MMP1211 (Hydroxymethylglutaryl-CoA synthase), Methanococcus maripaludis

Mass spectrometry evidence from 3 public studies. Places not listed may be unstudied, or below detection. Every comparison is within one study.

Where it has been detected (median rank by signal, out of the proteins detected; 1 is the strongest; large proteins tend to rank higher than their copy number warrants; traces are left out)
• cultured cells; rank 100 of 730 (3 studies, 97 to 180)
• cultured cells (Methanococcus maripaludis with Desulfovibrio vulgaris); rank 980 of 3000 (1 study)

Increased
• syntrophic coculture of Methanococcus maripaludis and Desulfovibrio vulgaris | HR2 coculture sample 300 vs ancestral coculture | 1.7× (n=5)